Homo sapiens B3KQB4 – PRA1 family protein

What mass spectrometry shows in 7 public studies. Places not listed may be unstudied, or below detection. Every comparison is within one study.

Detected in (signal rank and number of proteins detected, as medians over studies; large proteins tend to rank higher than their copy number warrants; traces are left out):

gingival fibroblasts (Homo sapiens with Human alphaherpesvirus 1); no. 350 of 5200 (1 study)
mitral valve; no. 220 of 780 (1 study)
coronary artery smooth muscle cells; no. 530 of 3600 (2 studies, 500 to 560)
hTERT-BJ-5ta fibroblasts; no. 710 of 2300 (1 study)
blood platelets; no. 1600 of 4100 (1 study)
T24 cells; no. 3500 of 5700 (1 study)